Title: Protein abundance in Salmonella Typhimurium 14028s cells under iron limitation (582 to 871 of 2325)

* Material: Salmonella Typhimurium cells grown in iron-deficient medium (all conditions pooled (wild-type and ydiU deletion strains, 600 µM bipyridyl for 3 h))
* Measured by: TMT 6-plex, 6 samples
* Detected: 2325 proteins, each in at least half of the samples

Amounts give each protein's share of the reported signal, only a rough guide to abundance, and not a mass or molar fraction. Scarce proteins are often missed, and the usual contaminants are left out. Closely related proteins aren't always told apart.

582. carA, Carbamoyl-phosphate synthase small chain	0.052%
583. fdhE, Protein FdhE	0.052%
584. cheB, Protein-glutamate methylesterase/protein-glutamine glutaminase	0.052%
585. lpxC, UDP-3-O-acyl-N-acetylglucosamine deacetylase	0.052%
586. metH, Methionine synthase	0.052%
587. speF, Ornithine decarboxylase	0.052%
588. ybhG, UPF0194 membrane protein YbhG	0.052%
589. ytfM, Putative outer membrane protein	0.052%
590. apbE, FAD:protein FMN transferase	0.052%
591. eda, Keto-hydroxyglutarate-aldolase/keto-deoxy-phosphogluconate aldolase	0.052%
592. baeR, DNA-binding transcriptional regulator BaeR	0.052%
593. lysC, Aspartokinase	0.052%
594. accB, Biotin carboxyl carrier protein of acetyl-CoA carboxylase	0.051%
595. folC, Dihydrofolate synthase/folylpolyglutamate synthase	0.051%
596. murE, UDP-N-acetylmuramoyl-L-alanyl-D-glutamate--2,6-diaminopimelate ligase	0.051%
597. dnaX, DNA polymerase III subunit gamma/tau	0.051%
598. uvrD, DNA helicase	0.051%
599. galK, Galactokinase	0.051%
600. fepB, Iron-enterobactin transporter periplasmic binding protein	0.051%
601. fabH, 3-oxoacyl-[acyl-carrier-protein] synthase 3	0.051%
602. rhuM, Putative cytoplasmic protein	0.051%
603. btuE, Thioredoxin/glutathione peroxidase BtuE	0.051%
604. sspA, Stringent starvation protein A	0.051%
605. hsdS, Type I restriction enzyme specificity protein	0.051%
606. prmA, Ribosomal protein L11 methyltransferase	0.05%
607. qor, Quinone oxidoreductase, NADPH-dependent	0.05%
608. STM14_3310, Putative ATPase	0.05%
609. sdhA, Succinate dehydrogenase flavoprotein subunit	0.05%
610. yhbN, Lipopolysaccharide export system protein LptA	0.05%
611. ydaA, Universal stress protein UspE	0.05%
612. ydhD, Glutaredoxin	0.05%
613. apt, Adenine phosphoribosyltransferase	0.05%
614. yihI, Der GTPase-activating protein YihI	0.05%
615. rplN, 50S ribosomal protein L14	0.05%
616. pheS, Phenylalanine--tRNA ligase alpha subunit	0.05%
617. epd, D-erythrose-4-phosphate dehydrogenase	0.05%
618. gcp, tRNA N6-adenosine threonylcarbamoyltransferase	0.05%
619. yhbG, Putative ABC transporter ATP-binding protein YhbG	0.05%
620. rpsJ, 30S ribosomal protein S10	0.049%
621. yibF, Glutathione S-transferase	0.049%
622. hemC, Porphobilinogen deaminase	0.049%
623. STM14_3516, Putative nucleoside-diphosphate-sugar epimerase	0.049%
624. sodA, Superoxide dismutase	0.049%
625. hpt, Hypoxanthine phosphoribosyltransferase	0.049%
626. yedO, D-cysteine desulfhydrase	0.049%
627. pdxB, Erythronate-4-phosphate dehydrogenase	0.048%
628. argT, Lysine/arginine/ornithine transport protein	0.048%
629. asmA, Putative assembly protein	0.048%
630. rpsL, 30S ribosomal protein S12	0.048%
631. menB, 1,4-dihydroxy-2-naphthoyl-CoA synthase	0.048%
632. cheA, Chemotaxis protein CheA	0.048%
633. fmt, Methionyl-tRNA formyltransferase	0.048%
634. ydfG, 3-hydroxy acid dehydrogenase	0.048%
635. murF, UDP-N-acetylmuramoyl-tripeptide--D-alanyl-D-alanine ligase	0.048%
636. STM14_3817, Putative methyl-accepting chemotaxis protein	0.048%
637. ycdW, Glyoxylate/hydroxypyruvate reductase A	0.048%
638. glgB, 1,4-alpha-glucan branching enzyme GlgB	0.048%
639. btuB, Vitamin B12 transporter BtuB	0.048%
640. yggE, Uncharacterized protein	0.048%
641. pyrC, Dihydroorotase	0.048%
642. ulaA_2, Ascorbate-specific PTS system enzyme IIC	0.048%
643. fpr, Ferredoxin-NADP reductase	0.047%
644. fabI, Enoyl-[acyl-carrier-protein] reductase	0.047%
645. yrbH, Arabinose 5-phosphate isomerase	0.047%
646. efp, Elongation factor P	0.047%
647. grxC, Glutaredoxin	0.047%
648. pstB, Phosphate import ATP-binding protein PstB	0.047%
649. panB, 3-methyl-2-oxobutanoate hydroxymethyltransferase	0.047%
650. ribA, GTP cyclohydrolase-2	0.047%
651. nlpD, Lipoprotein NlpD	0.047%
652. dsdA, D-serine dehydratase	0.047%
653. ycfP, UPF0227 protein YcfP	0.047%
654. yqhD, Putative alcohol dehydrogenase	0.047%
655. rfaK, Putative hexose transferase	0.047%
656. pyrH, Uridylate kinase	0.047%
657. tyrB, Aminotransferase	0.047%
658. argE, Acetylornithine deacetylase	0.046%
659. narL, Transcriptional regulator NarL	0.046%
660. ydcW, Gamma-aminobutyraldehyde dehydrogenase	0.046%
661. glpA, Glycerol-3-phosphate dehydrogenase	0.046%
662. proP, Proline/glycine betaine transporter	0.046%
663. gltX, Glutamate--tRNA ligase	0.046%
664. glgC, Glucose-1-phosphate adenylyltransferase	0.046%
665. lonH, Endopeptidase La	0.046%
666. foxA, Ferrioxamine receptor	0.045%
667. ycdX, Probable phosphatase YcdX	0.045%
668. ftn, Ferritin	0.045%
669. dnaN, Beta sliding clamp	0.045%
670. thiJ, DJ-1_PfpI domain-containing protein	0.045%
671. rlpA, Endolytic peptidoglycan transglycosylase RlpA	0.045%
672. purC, Phosphoribosylaminoimidazole-succinocarboxamide synthase	0.045%
673. rna, Ribonuclease I	0.045%
674. pyrE, Orotate phosphoribosyltransferase	0.045%
675. ydaO, tRNA-cytidine(32) 2-sulfurtransferase	0.045%
676. yrbD, Putative transport protein	0.045%
677. sodB, Superoxide dismutase	0.045%
678. map, Methionine aminopeptidase	0.045%
679. exbD, Biopolymer transport protein ExbD	0.045%
680. seqA, Negative modulator of initiation of replication	0.045%
681. murG, UDP-N-acetylglucosamine--N-acetylmuramyl-(pentapeptide) pyrophosphoryl-undecaprenol N-acetylglucosamine transferase	0.045%
682. glk, Glucokinase	0.045%
683. cheW, Purine-binding chemotaxis protein	0.045%
684. tolR, Tol-Pal system protein TolR	0.045%
685. tsx, Nucleoside channel	0.044%
686. talC, Fructose-6-phosphate aldolase	0.044%
687. pdxH, Pyridoxine/pyridoxamine 5-phosphate oxidase	0.044%
688. gidA, tRNA uridine 5-carboxymethylaminomethyl modification enzyme MnmG	0.044%
689. yciE, Putative cytoplasmic protein	0.044%
690. ptsH, Phosphohistidinoprotein-hexose phosphotransferase component of PTS system (Hpr)	0.044%
691. STM14_5394, Putative cytoplasmic protein	0.044%
692. gloA, Lactoylglutathione lyase	0.044%
693. aroK, Shikimate kinase 1	0.044%
694. wzzB, Lipopolysaccharide O-antigen chain length regulator	0.044%
695. ppx, Exopolyphosphatase	0.044%
696. trmA, tRNA/tmRNA (uracil-C(5))-methyltransferase	0.044%
697. ybaK, Cys-tRNA(Pro)/Cys-tRNA(Cys) deacylase	0.044%
698. gst, Glutathionine S-transferase	0.044%
699. radA, DNA repair protein RadA	0.044%
700. rcsB, Transcriptional regulatory protein RcsB	0.044%
701. rfbI, CDP-6-deoxy-delta-3,4-glucoseen reductase	0.044%
702. msbA, Lipid A export ATP-binding/permease protein MsbA	0.044%
703. rfbU, Mannosyl transferase	0.044%
704. prfA, Peptide chain release factor 1	0.044%
705. yhhX, Putative dehydrogenase	0.043%
706. yhgI, Fe/S biogenesis protein NfuA	0.043%
707. mltA, Membrane-bound lytic murein transglycosylase A	0.043%
708. iroE, Putative hydrolase	0.043%
709. kdtA, 3-deoxy-D-manno-octulosonic acid transferase	0.043%
710. argB, Acetylglutamate kinase	0.043%
711. dapE, Succinyl-diaminopimelate desuccinylase	0.043%
712. fliD, Flagellar hook-associated protein 2	0.043%
713. rnc, Ribonuclease 3	0.043%
714. era, GTPase Era	0.043%
715. ycaO, Putative cytoplasmic protein	0.043%
716. yaiB, Anti-adapter protein IraP	0.043%
717. yfgB, Dual-specificity RNA methyltransferase RlmN	0.043%
718. yggJ, Ribosomal RNA small subunit methyltransferase E	0.043%
719. pyrB, Aspartate carbamoyltransferase	0.043%
720. ydjA, Nitroreductase domain-containing protein	0.042%
721. purU, Formyltetrahydrofolate deformylase	0.042%
722. rlpB, LPS-assembly lipoprotein LptE	0.042%
723. ribE, Riboflavin synthase subunit alpha	0.042%
724. flgK, Flagellar hook-associated protein 1	0.042%
725. kdsB, 3-deoxy-manno-octulosonate cytidylyltransferase	0.042%
726. osmC, Putative envelope protein	0.042%
727. dedD, Cell division protein DedD	0.042%
728. orn, Oligoribonuclease	0.042%
729. ynfB, UPF0482 protein YnfB	0.042%
730. trmU, tRNA-specific 2-thiouridylase MnmA	0.042%
731. wzzE, ECA polysaccharide chain length modulation protein	0.042%
732. gpt, Xanthine phosphoribosyltransferase	0.041%
733. murC, UDP-N-acetylmuramate--L-alanine ligase	0.041%
734. hisI, Histidine biosynthesis bifunctional protein HisIE	0.041%
735. aroA, 3-phosphoshikimate 1-carboxyvinyltransferase	0.041%
736. moaB, Molybdenum cofactor biosynthesis protein B	0.041%
737. yceG, Endolytic murein transglycosylase	0.041%
738. rfbB, dTDP-glucose 4,6-dehydratase	0.041%
739. spoT, Bifunctional (P)ppGpp synthetase II/ guanosine-3,5-bis pyrophosphate 3-pyrophosphohydrolase	0.041%
740. fnr, Fumarate/nitrate reduction transcriptional regulator	0.041%
741. mdoB, Phosphoglycerol transferase I	0.041%
742. fepC, Iron-enterobactin transporter ATP-binding protein	0.041%
743. frdB, Succinate dehydrogenase iron-sulfur subunit	0.041%
744. yjiA, Putative GTP-binding protein YjiA	0.041%
745. lepB, Signal peptidase I	0.041%
746. parA, Plasmid partition protein A	0.041%
747. yfiO, Outer membrane protein assembly factor BamD	0.041%
748. aroG, Phospho-2-dehydro-3-deoxyheptonate aldolase	0.041%
749. yciT, Putative regulatory protein	0.041%
750. phoQ, Virulence sensor histidine kinase PhoQ	0.04%
751. STM14_5388, Putative ATP-dependent Lon protease	0.04%
752. aroB, 3-dehydroquinate synthase	0.04%
753. mod, DNA methylase	0.04%
754. ompD, Outer membrane porin protein OmpD	0.04%
755. rrmJ, Ribosomal RNA large subunit methyltransferase E	0.04%
756. ushA, Bifunctional UDP-sugar hydrolase/5-nucleotidase periplasmic	0.04%
757. minC, Probable septum site-determining protein MinC	0.04%
758. yoaB, Putative translation initiation inhibitor	0.04%
759. ygbJ, 3-hydroxyisobutyrate dehydrogenase	0.04%
760. yqiC, Putative cytoplasmic protein	0.04%
761. nfi, Endonuclease V	0.04%
762. rfaJ, Lipopolysaccharide glucosyltransferase	0.04%
763. kdgK, Ketodeoxygluconokinase	0.04%
764. yffB, Uncharacterized protein	0.04%
765. yieN, Regulatory ATPase RavA	0.04%
766. fliG, Flagellar motor switch protein FliG	0.039%
767. rplP, 50S ribosomal protein L16	0.039%
768. STM14_4253, Putative transcriptional regulator	0.039%
769. groES, 10 kDa chaperonin	0.039%
770. mdaA, Nitroreductase A	0.039%
771. tpiA, Triosephosphate isomerase	0.039%
772. fadA, 3-ketoacyl-CoA thiolase	0.039%
773. aphA, Class B acid phosphatase	0.039%
774. nupC, Nucleoside permease	0.039%
775. gshA, Glutamate--cysteine ligase	0.039%
776. STM14_1296, Putative dehydrogenase	0.039%
777. rpsO, 30S ribosomal protein S15	0.039%
778. hemE, Uroporphyrinogen decarboxylase	0.039%
779. tonB, Protein TonB	0.039%
780. STM14_5454, Putative glucosamine-fructose-6-phosphate aminotransferase	0.039%
781. yihW, Putative glycerol-3-phosphate regulon repressor	0.039%
782. STM14_1438, Uncharacterized protein	0.039%
783. selB, Selenocysteinyl-tRNA-specific translation factor	0.039%
784. ddl_2, D-alanine--D-alanine ligase	0.038%
785. yfcB, 50S ribosomal protein L3 glutamine methyltransferase	0.038%
786. ubiE, Ubiquinone/menaquinone biosynthesis C-methyltransferase UbiE	0.038%
787. cobB, NAD-dependent protein deacylase	0.038%
788. rfaP, Lipopolysaccharide core heptose(I) kinase	0.038%
789. STM14_1968, S-(hydroxymethyl)glutathione dehydrogenase	0.038%
790. argG, Argininosuccinate synthase	0.038%
791. yjfP, Esterase	0.038%
792. yhaJ, Putative transcriptional regulator	0.038%
793. yadG, Putative ABC-type multidrug transport system ATPase component	0.038%
794. glgA, Glycogen synthase	0.038%
795. udg, UDP-glucose 6-dehydrogenase	0.038%
796. ydeI, BOF domain-containing protein	0.038%
797. ftsA, Cell division protein FtsA	0.038%
798. trpS, Tryptophan--tRNA ligase	0.038%
799. dnaB, Replicative DNA helicase	0.038%
800. avtA, Valine--pyruvate transaminase	0.038%
801. trxA, Thioredoxin	0.038%
802. purR, HTH-type transcriptional repressor PurR	0.038%
803. rfbJ, CDP-abequose synthase	0.037%
804. ybhE, 6-phosphogluconolactonase	0.037%
805. yggS, Pyridoxal phosphate homeostasis protein	0.037%
806. dksA, RNA polymerase-binding transcription factor DksA	0.037%
807. sfbA, Putative ABC-type transport system ATPase component	0.037%
808. ubiB, Probable protein kinase UbiB	0.037%
809. STM14_2186, Putative cytoplasmic protein	0.037%
810. znuA, High-affinity zinc transporter periplasmic component	0.037%
811. xseA, Exodeoxyribonuclease 7 large subunit	0.037%
812. rfaG, Glucosyltransferase I	0.037%
813. ybiS, Uncharacterized protein	0.037%
814. yfiD, Autonomous glycyl radical cofactor	0.037%
815. feoB, Ferrous iron transport protein B	0.037%
816. argH, Argininosuccinate lyase	0.037%
817. panD, Aspartate 1-decarboxylase	0.037%
818. ybfF, AB hydrolase-1 domain-containing protein	0.037%
819. yqjG, Putative glutathione S-transferase	0.037%
820. nadR, Nicotinamide-nucleotide adenylyltransferase	0.037%
821. argD_2, Acetylornithine/succinyldiaminopimelate aminotransferase	0.037%
822. STM14_3218, Chromosome partitioning ATPase	0.037%
823. proX, Glycine betaine transporter periplasmic subunit	0.037%
824. speG, Spermidine N1-acetyltransferase	0.037%
825. mug, G/U mismatch-specific DNA glycosylase	0.037%
826. thrB, Homoserine kinase	0.037%
827. fruK, Phosphofructokinase	0.037%
828. STM14_5232, Putative arginine-binding periplasmic protein	0.037%
829. pdgL, D-alanyl-D-alanine dipeptidase	0.037%
830. yhbJ, RNase adapter protein RapZ	0.037%
831. rsep, Regulator of sigma-E protease RseP	0.037%
832. hha, Hemolysin expression-modulating protein	0.037%
833. ybiV(1), Putative hydrolase	0.037%
834. STM14_1882, Putative glycosyl hydrolase	0.036%
835. fliF, Flagellar M-ring protein	0.036%
836. dacB, D-alanyl-D-alanine carboxypeptidase/endopeptidase	0.036%
837. dxr, 1-deoxy-D-xylulose 5-phosphate reductoisomerase	0.036%
838. srlR, DNA-binding transcriptional repressor SrlR	0.036%
839. STM14_1964, Putative cytoplasmic protein	0.036%
840. yrbI, 3-deoxy-D-manno-octulosonate 8-phosphate phosphatase KdsC	0.036%
841. amiC, N-acetylmuramoyl-L-alanine amidase	0.036%
842. yihX, Phosphatase	0.036%
843. tesB, Acyl-CoA thioesterase II	0.036%
844. hisF, Imidazole glycerol phosphate synthase subunit HisF	0.036%
845. uvrB, UvrABC system protein B	0.035%
846. uvrC, UvrABC system protein C	0.035%
847. yfdZ, Aminotransferase	0.035%
848. STM14_1877, Putative coiled-coil protein	0.035%
849. cca, Multifunctional CCA protein	0.035%
850. yqfB, UPF0267 protein YqfB	0.035%
851. fimH, Minor fimbrial subunit	0.035%
852. sugR, ATP binding protein	0.035%
853. mukE, Chromosome partition protein MukE	0.035%
854. tdk_2, Thymidine kinase	0.035%
855. STM14_5389, Putative cytoplasmic protein	0.035%
856. ihfA, Integration host factor subunit alpha	0.035%
857. gloB, Hydroxyacylglutathione hydrolase	0.035%
858. yjeP, Miniconductance mechanosensitive channel MscM	0.035%
859. phnA, Uncharacterized protein	0.035%
860. galE, UDP-glucose 4-epimerase	0.035%
861. slyA, Transcriptional regulator SlyA	0.035%
862. yneI, Putative succinate-semialdehyde dehydrogenase	0.035%
863. acpD, FMN-dependent NADH-azoreductase	0.035%
864. cspC, Cold shock-like protein CspC	0.035%
865. mpl, UDP-N-acetylmuramate--L-alanyl-gamma-D-glutamyl-meso-2,6-diaminoheptandioate ligase	0.035%
866. STM14_1521, Putative cytoplasmic protein	0.035%
867. yjiY, Putative carbon starvation protein	0.035%
868. yciF, Putative cytoplasmic protein	0.035%
869. mogA, Molybdenum cofactor biosynthesis protein	0.034%
870. ihfB, Integration host factor subunit beta	0.034%
871. tcp, Methyl-accepting transmembrane citrate/phenol chemoreceptor	0.034%